TBC1D4 interactors immunoprecipitated from basal human skeletal muscle, compared with control IgG

TBC1D4 (also called AS160) is a Rab GTPase-activating protein that restrains GLUT4 glucose-transporter vesicles. When insulin activates Akt, TBC1D4 is phosphorylated, which frees the vesicles to move to the muscle surface membrane. Here TBC1D4 was immunoprecipitated with a C-terminal antibody from lysates of resting (not insulin-stimulated) human skeletal muscle. Proteins in these pull-downs are compared with those captured by a non-specific control IgG.

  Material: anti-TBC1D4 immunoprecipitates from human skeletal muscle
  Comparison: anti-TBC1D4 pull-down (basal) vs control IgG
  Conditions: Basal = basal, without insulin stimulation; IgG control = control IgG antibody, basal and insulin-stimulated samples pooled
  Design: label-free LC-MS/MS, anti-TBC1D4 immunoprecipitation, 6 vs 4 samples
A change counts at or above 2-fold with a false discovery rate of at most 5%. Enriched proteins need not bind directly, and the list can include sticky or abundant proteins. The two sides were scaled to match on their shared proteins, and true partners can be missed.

Of 441 proteins compared, 75 were enriched.

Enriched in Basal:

| gene | fold |
| --- | --- |
| MAP4 | 1800× |
| NRAP | 43× |
| IGFN1 | 22× |
| MYH7 | 11× |
| NACA | 11× |
| AHNAK | 9.5× |
| MYL3 | 8.8× |
| PABPC4 | 8.4× |
| ATAD3A | 7.7× |
| MYH4 | 7.5× |
| KLHL40 | 6.9× |
| SMARCC2 | 5.4× |
| PFDN4 | 5× |
| MYH2 | 5× |
| ATP2A2 | 5× |
| KLHL41 | 4.5× |
| MYL6B | 4.5× |
| ATP2A3 | 4.4× |
| ATP2A1 | 4.2× |
| ARID1A | 3.9× |
| MYL1 | 3.8× |
| CENPV | 3.6× |
| MYL2 | 3.6× |
| SMARCA2 | 3.4× |
| SMARCE1 | 3.1× |
| PDLIM5 | 3× |
| ERLIN2 | 2.8× |
| CYC1 | 2.7× |
| DPF3 | 2.5× |
| SAMM50 | 2.5× |
| HSPB6 | 2.4× |
| CPT1B | 2.4× |
| CHCHD3 | 2.3× |
| IMMT | 2.3× |
| HSPB1 | 2.2× |
| SS18L1 | 2.1× |
| CRYAB | 2.1× |
| COX6C | 2× |
| SLC25A3 | 2× |

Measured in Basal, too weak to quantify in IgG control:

| gene | replicates detected |
| --- | --- |
| TBC1D4 | 6/6 |
| STRN3 | 6/6 |
| VASP | 6/6 |
| SNX9 | 6/6 |
| SEC23IP | 6/6 |
| NUMA1 | 6/6 |
| SPATS2L | 6/6 |
| TBC1D1 | 6/6 |
| STRIP2 | 6/6 |
| NOS1 | 6/6 |
| CLIC1 | 6/6 |
| SLMAP | 6/6 |
| DAPK2 | 6/6 |
| ZNF638 | 6/6 |
| MOB4 | 6/6 |
| ATXN2 | 6/6 |
| STRN | 6/6 |
| AKAP13 | 6/6 |
| MORC2 | 5/6 |
| IGLV3-21 | 6/6 |
| PDLIM1 | 5/6 |
| LARP1 | 6/6 |
| FGFR1OP2 | 6/6 |
| NUFIP2 | 6/6 |
| TAX1BP1 | 6/6 |
| ACTR2 | 6/6 |
| XRN1 | 6/6 |
| SQOR | 6/6 |
| BCAP29 | 5/6 |
| ATXN2L | 6/6 |
| HRG | 5/6 |
| TUT4 | 5/6 |
| HIP1R | 6/6 |
| SAMHD1 | 6/6 |
| PDZD8 | 6/6 |
| SH3KBP1 | 6/6 |

TBC1D1, the close paralogue of TBC1D4, was detected only with the bait, as were the striatin-complex proteins STRN3 and STRIP2, NOS1 and SLMAP. Several SWI/SNF chromatin-remodelling subunits (SMARCC2, SMARCA2, SMARCE1, ARID1A, DPF3) are also enriched. Myosin heavy and light chains and SERCA calcium pumps are among the most abundant muscle proteins, so their enrichment may partly reflect non-specific carry-over rather than direct binding.